**ME2 (Malic enzyme), Bos taurus**

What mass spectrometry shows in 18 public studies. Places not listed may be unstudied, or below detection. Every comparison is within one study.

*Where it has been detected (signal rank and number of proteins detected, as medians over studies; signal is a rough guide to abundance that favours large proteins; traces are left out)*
- granulosa cells  rank 510 of 4100 (1 study)
- arcuate nucleus  rank 550 of 4300 (1 study)
- 4-6 cell embryo  rank 380 of 1600 (1 study)
- kidney  rank 720 of 5200 (1 study)
- rumen epithelium  rank 550 of 3000 (1 study)
- embryo  rank 450 of 1700 (1 study)
- oocytes  rank 370 of 840 (1 study)
- myoblasts  rank 1100 of 4800 (1 study)
- cumulus cells  rank 740 of 2100 (1 study)
- 8-12 cell embryo  rank 640 of 1600 (1 study)
- sperm  rank 670 of 1700 (3 studies, 560 to 680)
- submandibular gland  rank 990 of 3100 (1 study)
- MDBK cells (Bos taurus with Caprine alphaherpesvirus 1)  rank 1000 of 3100 (1 study)
- MDBK cells  rank 1000 of 3100 (1 study)
- anterior pituitary  rank 1500 of 3800 (1 study)
- blastocyst  rank 1600 of 2300 (1 study)
- testis  rank 2500 of 4400 (1 study)

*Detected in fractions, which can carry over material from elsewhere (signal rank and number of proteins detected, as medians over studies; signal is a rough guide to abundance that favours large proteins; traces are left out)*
- heart, mitochondria  rank 440 of 3500 (1 study)